## Small molecules in fasting blood plasma of healthy Colombian women measured by GC-MS

Venous blood was drawn after an overnight fast into EDTA tubes from healthy women who served as controls in a study of breast cancer metabolism, and the plasma was stored frozen. Proteins were precipitated with cold acetonitrile. The extract was then chemically derivatized by methoximation and silylation so that polar small molecules such as sugars, amino acids, organic acids and fatty acids become volatile enough for gas chromatography with electron-impact mass spectrometry.

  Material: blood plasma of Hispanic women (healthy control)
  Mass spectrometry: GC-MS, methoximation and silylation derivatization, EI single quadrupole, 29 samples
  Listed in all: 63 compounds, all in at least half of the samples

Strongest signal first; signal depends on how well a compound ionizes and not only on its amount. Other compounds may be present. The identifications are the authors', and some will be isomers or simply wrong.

{"rank": 1, "compound": "Urea"}
{"rank": 2, "compound": "Lactic acid"}
{"rank": 3, "compound": "Phosphoric acid"}
{"rank": 4, "compound": "Pyroglutamic acid"}
{"rank": 5, "compound": "Valine"}
{"rank": 6, "compound": "Alanine"}
{"rank": 7, "compound": "Proline"}
{"rank": 8, "compound": "Leucine"}
{"rank": 9, "compound": "Palmitic acid"}
{"rank": 10, "compound": "Cholesterol"}
{"rank": 11, "compound": "MG 14:0"}
{"rank": 12, "compound": "Glycerol"}
{"rank": 13, "compound": "Acetoacetic acid"}
{"rank": 14, "compound": "Isoleucine"}
{"rank": 15, "compound": "Oleic acid"}
{"rank": 16, "compound": "Stearic acid"}
{"rank": 17, "compound": "Glycine"}
{"rank": 18, "compound": "Phenylalanine"}
{"rank": 19, "compound": "Tyrosine"}
{"rank": 20, "compound": "Pyruvic acid"}
{"rank": 21, "compound": "Aldohexose"}
{"rank": 22, "compound": "Serine"}
{"rank": 23, "compound": "2-Hydroxybutyric acid"}
{"rank": 24, "compound": "Threonine"}
{"rank": 25, "compound": "N-Methylalanine"}
{"rank": 26, "compound": "Tryptophan"}
{"rank": 27, "compound": "Creatinine"}
{"rank": 28, "compound": "p-Cresol"}
{"rank": 29, "compound": "Methylmalonic acid"}
{"rank": 30, "compound": "Linoleic acid"}
{"rank": 31, "compound": "2-Oxoisocaproic acid"}
{"rank": 32, "compound": "Myristic acid"}
{"rank": 33, "compound": "4-Hydroxyphenyllactic acid"}
{"rank": 34, "compound": "Methionine"}
{"rank": 35, "compound": "Glycolic acid"}
{"rank": 36, "compound": "Sarcosine"}
{"rank": 37, "compound": "Gluconic acid lactone"}
{"rank": 38, "compound": "Hydroxyproline"}
{"rank": 39, "compound": "alpha-Tocopherol"}
{"rank": 40, "compound": "Aminomalonic acid"}
{"rank": 41, "compound": "Fumaric acid"}
{"rank": 42, "compound": "Benzoic acid"}
{"rank": 43, "compound": "2-Hydroxyvaleric acid"}
{"rank": 44, "compound": "Palmitoleic acid"}
{"rank": 45, "compound": "Lauric acid"}
{"rank": 46, "compound": "Threitol"}
{"rank": 47, "compound": "Citric acid"}
{"rank": 48, "compound": "Indole-3-acetic acid"}
{"rank": 49, "compound": "Threose"}
{"rank": 50, "compound": "3-Hydroxybutyric acid"}
{"rank": 51, "compound": "Glyceraldehyde"}
{"rank": 52, "compound": "Glutamic acid"}
{"rank": 53, "compound": "Pipecolic acid"}
{"rank": 54, "compound": "Glyceric acid"}
{"rank": 55, "compound": "Xylitol or Arabitol"}
{"rank": 56, "compound": "Arachidonic acid"}
{"rank": 57, "compound": "2-Oxobutanoic acid"}
{"rank": 58, "compound": "Aspartic acid"}
{"rank": 59, "compound": "N-Acetyltryptophan"}
{"rank": 60, "compound": "Malonic acid"}
{"rank": 61, "compound": "Ribose"}
{"rank": 62, "compound": "Ornithine"}
{"rank": 63, "compound": "Caprylic acid"}

Urea and lactic acid lead the list, followed by phosphoric acid, pyroglutamic acid and the amino acids valine, alanine, proline and leucine, as expected for circulating plasma. Signals in this kind of analysis depend on how well each compound derivatizes and fragments, so ranks across different chemical classes are only a rough guide to true concentrations.